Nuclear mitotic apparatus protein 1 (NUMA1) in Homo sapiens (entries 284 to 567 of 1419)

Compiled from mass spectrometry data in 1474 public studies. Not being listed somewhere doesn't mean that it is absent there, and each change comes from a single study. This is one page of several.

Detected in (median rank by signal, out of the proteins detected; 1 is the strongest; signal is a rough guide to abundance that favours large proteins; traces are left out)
  colon mucosa — rank 340 of 3700 (4 studies, 260 to 460)
  HEK293T cells (Homo sapiens with Severe acute respiratory syndrome coronavirus 2) — rank 400 of 5200 (1 study)
  small airway — rank 290 of 2600 (1 study)
  SKOV3-IP1 cells — rank 450 of 6300 (1 study)
  esophagus — rank 300 of 2800 (6 studies, 140 to 1300)
  NUGC cells — rank 270 of 2200 (1 study)
  Expi293F cells — rank 330 of 3400 (1 study)
  metastatic pancreatic ductal adenocarcinoma tumor — rank 480 of 7000 (1 study)
  intestinal epithelial cell monolayers — rank 420 of 5500 (1 study)
  SiHa cells (Homo sapiens with Human papillomavirus type 16) — rank 360 of 3900 (1 study)
  SIG-M5 cells — rank 440 of 5800 (1 study)
  ARPE-19 cells — rank 470 of 6600 (2 studies, 49 to 900)
  HPNE cells — rank 410 of 4900 (1 study)
  naive B cells — rank 340 of 3300 (2 studies, 150 to 530)
  colorectal cancer organoids — rank 460 of 6200 (3 studies, 50 to 750)
  HPAF-II cells — rank 310 of 2700 (3 studies, 240 to 320)
  brainstem organoids — rank 330 of 3000 (1 study)
  epidermis — rank 280 of 2300 (3 studies, 160 to 340)
  SW48 cells — rank 350 of 3400 (1 study)
  THP-1 macrophages (Homo sapiens with Vaccinia virus) — rank 510 of 7200 (1 study)
  cancer-associated fibroblasts — rank 490 of 6700 (2 studies, 160 to 830)
  skin — rank 350 of 3400 (11 studies, middle half 270 to 930)
  U2OS cells — rank 420 of 4800 (20 studies, middle half 200 to 930)
  PeTa cells — rank 370 of 3700 (1 study)
  PANC-1 and stellate cell co-culture — rank 280 of 2200 (1 study)
  Huh7 cells (Homo sapiens with Severe acute respiratory syndrome coronavirus 2) — rank 470 of 5900 (2 studies, 240 to 690)
  A549-ACE2 cells — rank 460 of 5700 (3 studies, 43 to 1300)
  bone marrow plasma cells — rank 430 of 4900 (2 studies, 64 to 800)
  Merkel cell carcinoma xenograft tumor (Homo sapiens with Mus musculus) — rank 640 of 11000 (1 study)
  A549-ACE2 cells (Homo sapiens with Severe acute respiratory syndrome coronavirus 2) — rank 470 of 5700 (3 studies, 62 to 1300)
  cortical plate — rank 320 of 2600 (1 study)
  monocytes — rank 340 of 3000 (3 studies, 160 to 840)
  kidney organoids — rank 390 of 3800 (2 studies, 340 to 430)
  LM3 cells — rank 450 of 5300 (1 study)
  exocrine pancreas parenchyma — rank 310 of 2500 (1 study)
  OKF6/TERT1 cells — rank 400 of 4100 (1 study)
  H441 cells — rank 550 of 7600 (3 studies, 69 to 990)
  WaGa cells (Homo sapiens with Merkel cell polyomavirus) — rank 410 of 4200 (1 study)
  MOLT-16 cells — rank 370 of 3400 (1 study)
  kidney cortex — rank 360 of 3100 (3 studies, 190 to 980)
  myospheres — rank 320 of 2500 (1 study)
  MDA-MB-231 cells — rank 410 of 4100 (38 studies, middle half 190 to 810)
  AML cells — rank 490 of 5800 (4 studies, 180 to 1300)
  HFFF2 cells (Homo sapiens with Human betaherpesvirus 5) — rank 540 of 6800 (1 study)
  HFF-1 cells (Homo sapiens with Human betaherpesvirus 5) — rank 460 of 5100 (1 study)
  PEER cells — rank 380 of 3400 (1 study)
  SK-MEL-2 cells — rank 530 of 6600 (1 study)
  liver sinusoidal endothelial cells — rank 540 of 6800 (1 study)
  OCI cells — rank 360 of 2900 (1 study)
  H1944 cells — rank 340 of 2700 (1 study)
  neurons — rank 510 of 5800 (1 study)
  AML blasts — rank 510 of 5800 (2 studies, 150 to 870)
  SeAx cells — rank 400 of 3500 (1 study)
  nasal epithelium ALI culture — rank 440 of 4300 (1 study)
  NCI-H292 cells — rank 310 of 2000 (1 study)
  BT40 cells — rank 470 of 4600 (1 study)
  SK-MEL-147 cells — rank 610 of 8000 (1 study)
  MCF7 cells — rank 450 of 4200 (36 studies, middle half 160 to 710)
  UPMD2 cells — rank 390 of 3200 (1 study)
  NCI-H838 cells — rank 390 of 3100 (1 study)
  synovial fibroblasts — rank 540 of 6000 (1 study)
  foreskin fibroblasts — rank 380 of 3000 (3 studies, 58 to 690)
  SK-BR-3 cells — rank 520 of 5600 (3 studies, 110 to 820)
  pancreatic stroma — rank 310 of 2000 (1 study)
  nasal mucosa — rank 340 of 2400 (2 studies, 89 to 600)
  patient-derived tumoroids — rank 570 of 6600 (1 study)
  HBEC3-KT cells — rank 470 of 4600 (1 study)
  tumor pericytes — rank 520 of 5600 (1 study)
  HAP1 cells — rank 590 of 7000 (12 studies, middle half 91 to 950)
  NLF cells — rank 420 of 3600 (1 study)
  colon submucosa/wall — rank 390 of 3000 (1 study)
  MKN cells — rank 330 of 2200 (1 study)
  THP-1 cells (Homo sapiens with Semliki Forest virus) — rank 500 of 4900 (1 study)
  H4 cells — rank 500 of 5100 (1 study)
  RD cells — rank 620 of 7700 (2 studies, 140 to 1100)
  diffuse intrinsic pontine glioma cells — rank 360 of 2600 (1 study)
  NT2-D1 cells — rank 490 of 4800 (1 study)
  SNU-387 cells — rank 560 of 6300 (2 studies, 310 to 820)
  OVCAR-3 cells — rank 610 of 7300 (3 studies, 220 to 980)
  CHP-212 cells — rank 310 of 1900 (1 study)
  pancreatic stellate cells — rank 370 of 2800 (2 studies, 260 to 490)
  Panc-1 cells — rank 520 of 5300 (9 studies, middle half 220 to 1400)
  mitral valve — rank 390 of 3000 (1 study)
  NIH:OVCAR-3 cells — rank 500 of 4900 (1 study)
  SW620 cells — rank 510 of 5000 (6 studies, 180 to 1700)
  Jurkat cells — rank 540 of 5600 (19 studies, middle half 270 to 1000)
  T47D cells — rank 470 of 4200 (8 studies, middle half 63 to 810)
  meibomian gland carcinoma cells — rank 450 of 3800 (1 study)
  A431/CCKBR cells — rank 430 of 3500 (1 study)
  patient-derived glioblastoma cells — rank 470 of 4100 (1 study)
  RPTEC/TERT1 cells — rank 430 of 3300 (2 studies, 210 to 650)
  DLD-1 cells — rank 460 of 3800 (9 studies, middle half 390 to 1100)
  nasal epithelium ALI culture (Homo sapiens with Severe acute respiratory syndrome coronavirus 2) — rank 490 of 4300 (1 study)
  cartilage chondrocytes — rank 410 of 3100 (1 study)
  WM989-A6-G3 cells — rank 130 of 280 (1 study)
  adrenal medulla — rank 370 of 2400 (1 study)
  ileum — rank 450 of 3500 (1 study)
  pancreatic tumor — rank 540 of 5100 (4 studies, 240 to 590)
  SW480 cells — rank 600 of 6100 (8 studies, middle half 390 to 940)
  LPS141 cells — rank 620 of 6600 (1 study)
  mobilized peripheral blood CD34+ cells — rank 690 of 8300 (1 study)
  telencephalic organoids — rank 580 of 5900 (1 study)
  endothelial cells — rank 400 of 2700 (2 studies, 260 to 530)
  GAMG cells — rank 640 of 7000 (2 studies, 430 to 860)
  cerebral organoids — rank 570 of 5400 (9 studies, middle half 290 to 750)
  LP-1 cells — rank 700 of 8100 (1 study)
  Caco-2 cells — rank 560 of 5200 (5 studies, 140 to 1000)
  neutrophils — rank 430 of 3100 (4 studies, 100 to 1200)
  melanoma — rank 680 of 7300 (3 studies, 160 to 1300)
  HUVEC-CS cells — rank 610 of 5900 (1 study)
  RMG-1 cells — rank 400 of 2500 (1 study)
  OV231 cells — rank 680 of 7200 (1 study)
  glomeruli — rank 320 of 1600 (3 studies, 240 to 930)
  thyroid gland — rank 510 of 4000 (3 studies, 240 to 940)
  Tig120 fibroblasts — rank 480 of 3500 (1 study)
  induced neurons — rank 670 of 6700 (4 studies, 250 to 1500)
  neural stem cells — rank 760 of 8400 (2 studies, 710 to 800)
  iPSC-derived cortical neurons — rank 610 of 5500 (2 studies, 320 to 910)
  T24 cells — rank 550 of 4400 (4 studies, 61 to 1600)
  Flp-In T-REx 293 cells — rank 760 of 8300 (1 study)
  glioblastoma stem cells — rank 450 of 2900 (2 studies, 240 to 670)
  CFPAC-1 cells — rank 390 of 2200 (2 studies)
  neural progenitor cells — rank 530 of 4000 (6 studies, 320 to 920)
  hESC-derived organoids — rank 710 of 7200 (1 study)
  urothelial tumor cells — rank 510 of 3700 (1 study)
  bone marrow — rank 520 of 3800 (2 studies, 510 to 540)
  dental pulp stem cells — rank 560 of 4400 (1 study)
  BeWo b30 cells — rank 540 of 4000 (1 study)
  frontal lobe — rank 460 of 3000 (1 study)
  Ishikawa cells — rank 630 of 5400 (2 studies, 170 to 1100)
  cardiac organoids — rank 540 of 3900 (1 study)
  BT-474 cells — rank 670 of 5800 (4 studies, 110 to 1300)
  pancreas — rank 520 of 3600 (6 studies, 200 to 770)
  EA.hy926 cells — rank 770 of 7900 (2 studies, 710 to 840)
  IGROV1 cells — rank 630 of 5200 (1 study)
  KURAMOCHI cells — rank 630 of 5100 (1 study)
  HL-60 cells — rank 620 of 4800 (4 studies, 81 to 1300)
  prostate — rank 450 of 2500 (4 studies, 180 to 1200)
  LN-229 cells — rank 400 of 2000 (2 studies, 250 to 550)
  22Rv1 cells — rank 640 of 5000 (8 studies, middle half 170 to 1000)
  PC-3 cells — rank 690 of 5800 (10 studies, middle half 410 to 1100)
  OVSAHO cells — rank 650 of 5000 (1 study)
  CaOV3 cells — rank 650 of 5000 (1 study)
  HEK293 cells — rank 710 of 5900 (49 studies, middle half 360 to 1200)
  BE(2)-C cells — rank 680 of 5400 (2 studies, 420 to 940)
  oral squamous cell carcinoma tissue — rank 380 of 1700 (1 study)
  glomerulus — rank 400 of 1800 (4 studies, 150 to 1100)
  SiHa cells — rank 350 of 1400 (1 study)
  HPDE cells — rank 470 of 2500 (1 study)
  NT2 cells — rank 740 of 6100 (2 studies, 380 to 1100)
  SK-HEP-1 cells — rank 570 of 3600 (1 study)
  kidney tubules — rank 660 of 5000 (1 study)
  breast lobules — rank 280 of 900 (1 study)
  meningioma — rank 380 of 1600 (2 studies, 170 to 590)
  Hs 766T cells — rank 460 of 2400 (2 studies, 450 to 470)
  CD8+ CAR-T cells — rank 750 of 6400 (1 study)
  MOLM-13 cells — rank 660 of 4800 (4 studies, 290 to 1400)
  lung airway cells — rank 370 of 1500 (1 study)
  DAOY cells — rank 740 of 5900 (2 studies, 150 to 1300)
  differentiated SH-SY5Y cells — rank 350 of 1300 (1 study)
  hCMEC/D3 cells — rank 720 of 5500 (2 studies, 390 to 1000)
  OPM-2 cells — rank 870 of 8100 (1 study)
  endometrium — rank 620 of 4000 (1 study)
  fibroblasts — rank 740 of 5700 (6 studies, 91 to 1700)
  B cells — rank 530 of 2900 (3 studies, 13 to 1000)
  MRC-5 cells — rank 580 of 3500 (3 studies, 320 to 750)
  testis — rank 610 of 3900 (2 studies, 55 to 1200)
  leukemic stem/progenitor cells — rank 870 of 7800 (1 study)
  Calu-3 cells (Homo sapiens with Severe acute respiratory syndrome coronavirus 2) — rank 850 of 7400 (4 studies, 110 to 1900)
  LS174T cells — rank 680 of 4700 (2 studies, 380 to 980)
  WPMY-1 cells — rank 550 of 3100 (1 study)
  HT-29 cells — rank 840 of 7100 (6 studies, 14 to 1400)
  ES-2 cells — rank 690 of 4800 (1 study)
  lung — rank 550 of 3100 (9 studies, middle half 320 to 920)
  organotypic epidermis — rank 820 of 6700 (1 study)
  iPSC-derived cardiomyocyte differentiation culture — rank 660 of 4400 (1 study)
  RPMI-8226 cells — rank 790 of 6200 (2 studies, 110 to 1500)
  BLM cells — rank 890 of 7700 (1 study)
  LGG275 astrocytoma cells — rank 740 of 5300 (1 study)
  ACH-3P cells — rank 520 of 2600 (1 study)
  A375 cells — rank 770 of 5800 (15 studies, middle half 400 to 1000)
  exocrine pancreas — rank 780 of 5800 (2 studies, 610 to 960)
  QBI-293 cells — rank 860 of 7000 (1 study)
  HEK293T cells — rank 750 of 5300 (46 studies, middle half 350 to 1300)
  prostate cancer cells — rank 690 of 4500 (4 studies, 110 to 1200)
  bronchial epithelial cells (Homo sapiens with Severe acute respiratory syndrome-related coronavirus) — rank 760 of 5400 (1 study)
  epithelium overlying fibroblastic foci — rank 520 of 2500 (1 study)
  right atrium — rank 750 of 5200 (2 studies, 440 to 1100)
  LUHMES cells — rank 720 of 4700 (2 studies, 180 to 1300)
  NCI-H1975 cells — rank 780 of 5500 (2 studies, 600 to 960)
  keratinocytes — rank 690 of 4200 (5 studies, 250 to 2200)
  bronchial epithelial cells (Homo sapiens with Severe acute respiratory syndrome coronavirus 2) — rank 790 of 5400 (1 study)
  N/TERT keratinocytes — rank 740 of 4700 (1 study)
  HepAD38 cells — rank 720 of 4400 (1 study)
  MM.1S cells — rank 820 of 5600 (8 studies, middle half 250 to 940)
  HFF cells infected with parasites (Toxoplasma gondii with Homo sapiens) — rank 690 of 4000 (1 study)
  ovary — rank 650 of 3600 (2 studies, 540 to 760)
  intermediate monocytes — rank 700 of 4100 (1 study)
  colon — rank 730 of 4300 (9 studies, middle half 620 to 840)
  pancreatic ductal adenocarcinoma xenograft (Homo sapiens with Mus musculus) — rank 590 of 2800 (1 study)
  kidney — rank 660 of 3600 (6 studies, 260 to 1400)
  MIA PaCa-2 cells — rank 790 of 5000 (12 studies, middle half 420 to 1500)
  OV81.2 cells — rank 950 of 7200 (1 study)
  HT-1080 cells — rank 790 of 5000 (5 studies, 160 to 2200)
  lymphoma cell lines — rank 1100 of 9100 (1 study)
  vertebral bone — rank 210 of 360 (1 study)
  SCC-25 cells — rank 640 of 3300 (1 study)
  dermal microvascular endothelial cells — rank 920 of 6700 (2 studies, 55 to 1800)
  ECRF24 cells — rank 660 of 3300 (1 study)
  Calu-3 cells — rank 980 of 7400 (2 studies, 130 to 1800)
  MelJuSo cells — rank 810 of 5000 (2 studies, 180 to 1400)
  CD8+ T cells — rank 560 of 2400 (4 studies, 160 to 1500)
  cortical neurons — rank 540 of 2200 (1 study)
  dermal lymphatic endothelial cells — rank 790 of 4600 (1 study)
  breast — rank 560 of 2300 (6 studies, 91 to 1200)
  ascending colon — rank 560 of 2300 (1 study)
  T-REx-293 cells — rank 980 of 7100 (2 studies, 560 to 1400)
  AMO-1 cells — rank 740 of 3900 (2 studies, 420 to 1100)
  UPMM3 cells — rank 660 of 3200 (1 study)
  ACHN cells — rank 690 of 3400 (1 study)
  MFM223 and MDA-MB-231 cells — rank 980 of 6900 (1 study)
  granulosa cells — rank 740 of 4000 (4 studies, 350 to 1100)
  T cells — rank 720 of 3700 (7 studies, 180 to 1200)
  RPE1 cells — rank 650 of 3000 (5 studies, 360 to 930)
  CCRF-CEM cells — rank 720 of 3600 (1 study)
  transplanted colon organoids — rank 820 of 4700 (1 study)
  astrocytes — rank 750 of 4000 (3 studies, 320 to 2200)
  iPSC-derived dopaminergic neurons — rank 1100 of 8800 (1 study)
  iPSC-derived skeletal muscle cells — rank 410 of 1200 (1 study)
  92-1 cells — rank 660 of 2900 (1 study)
  glioblastoma — rank 720 of 3400 (8 studies, middle half 370 to 1300)
  monocyte-derived dendritic cells — rank 560 of 2100 (1 study)
  KGN cells — rank 780 of 4100 (3 studies, 280 to 1400)
  colorectal tumor — rank 780 of 4000 (5 studies, 420 to 1700)
  glioblastoma tumor — rank 700 of 3100 (1 study)
  nasal secretions — rank 460 of 1400 (1 study)
  prostate cancer organoids — rank 1000 of 7100 (1 study)
  articular chondrocytes — rank 1100 of 7200 (1 study)
  OMM2.5 cells — rank 720 of 3400 (1 study)
  trophectoderm stem cells — rank 690 of 3000 (1 study)
  BEAS-2B cells — rank 900 of 5100 (2 studies, 710 to 1100)
  teratoma — rank 740 of 3400 (1 study)
  blood neutrophils — rank 750 of 3500 (10 studies, middle half 520 to 1200)
  NCI-H2030 cells — rank 950 of 5600 (2 studies, 530 to 1400)
  umbilical vein endothelial cells — rank 820 of 4100 (6 studies, 390 to 2100)
  ChiPS4 cells — rank 790 of 3900 (1 study)
  OVCAR-8 cells — rank 1000 of 6000 (3 studies, 94 to 1100)
  H4 neuroglioma cells — rank 760 of 3500 (1 study)
  MCF10A cells — rank 860 of 4500 (10 studies, middle half 610 to 1200)
  THP-1 cells (Homo sapiens with Mycobacterium marinum) — rank 710 of 3100 (1 study)
  urine — rank 610 of 2300 (2 studies, 550 to 670)
  SCC13 cells — rank 850 of 4400 (1 study)
  H1299 cells — rank 1100 of 7300 (3 studies, 640 to 1700)
  vertebra — rank 980 of 5700 (1 study)
  PSN1 cells — rank 1200 of 8900 (1 study)
  OECM-1 cells — rank 1100 of 6700 (1 study)
  iPSC-derived midbrain progenitor cells — rank 1100 of 6700 (1 study)
  perirhinal cortex — rank 910 of 4900 (1 study)
  aortic smooth muscle cells — rank 940 of 5300 (1 study)
  lymph node perfusate — rank 500 of 1500 (1 study)
  pancreatic ductal adenocarcinoma cells — rank 500 of 1400 (1 study)
  THP-1 cells — rank 880 of 4400 (20 studies, middle half 430 to 1500)
  RCC4 cells — rank 1100 of 6300 (1 study)
  low-grade serous ovarian cancer cells — rank 770 of 3400 (1 study)
  BT12 cells — rank 650 of 2400 (1 study)
  A2780 cells — rank 1000 of 6100 (4 studies, 710 to 1300)
  Purkinje cells — rank 780 of 3400 (1 study)
  liver spheroids — rank 1000 of 5900 (1 study)
  PL45 cells — rank 670 of 2500 (1 study)
  iPSC-derived microglia — rank 1100 of 6700 (2 studies, 110 to 2100)
  HCT-15 cells — rank 1000 of 5900 (2 studies, 580 to 1500)
  ReN-derived astrocytes — rank 660 of 2300 (1 study)
  H1688 cells — rank 630 of 2200 (1 study)
  brain organoids (Homo sapiens with Oropouche virus) — rank 990 of 5200 (1 study)
  adrenal gland — rank 1100 of 6300 (3 studies, 1100 to 1300)
  DU145 cells — rank 1100 of 6200 (2 studies, 800 to 1400)
  NCI-H660 cells — rank 1300 of 9500 (1 study)
  melanoma tumor — rank 720 of 2700 (1 study)
  choroid plexus organoids — rank 1100 of 6300 (1 study)
  gingival fibroblasts (Homo sapiens with Human alphaherpesvirus 1) — rank 990 of 5200 (1 study)
  MNT-1 cells — rank 1000 of 5800 (2 studies, 1000 to 1100)
  SK-N-BE(2)-C cells — rank 950 of 4700 (1 study)
  MV4-11 cells — rank 1100 of 6700 (5 studies, 260 to 1600)
  Huh1 cells — rank 1100 of 5900 (2 studies, 130 to 2000)